# Endocannabinoids and related lipids in left-lung bronchoalveolar lavage fluid of healthy rhesus macaques after 12 days of inhaled placebo

These rhesus macaques were the placebo group of a study of inhaled statins, cholesterol-synthesis inhibitors being explored as add-on asthma treatments. After 12 days of placebo inhalation, the left lung was lavaged and the fluid was analysed for monoacylglycerols and N-acylethanolamines, the lipid families that include the endocannabinoids 2-arachidonoylglycerol and anandamide.

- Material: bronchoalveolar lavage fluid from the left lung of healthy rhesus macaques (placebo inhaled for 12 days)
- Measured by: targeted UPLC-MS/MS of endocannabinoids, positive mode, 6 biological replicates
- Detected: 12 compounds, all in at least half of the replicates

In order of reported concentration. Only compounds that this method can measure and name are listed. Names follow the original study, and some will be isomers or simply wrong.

MG 18:2; MG 18:1; NAE 18:0; MG 20:4; NAE 18:1; NAE 18:2; NAE 22:6; NAE 20:4; NAGly 18:1; NAE 22:4.
NAE 20:3; NAE 18:3: seen in 3 of 6.

Monoacylglycerols of linoleic and oleic acid and N-stearoylethanolamine are the most abundant species, while MG 20:4, which includes 2-arachidonoylglycerol, is also prominent. Anandamide (NAE 20:4) and other polyunsaturated ethanolamides are at far lower levels.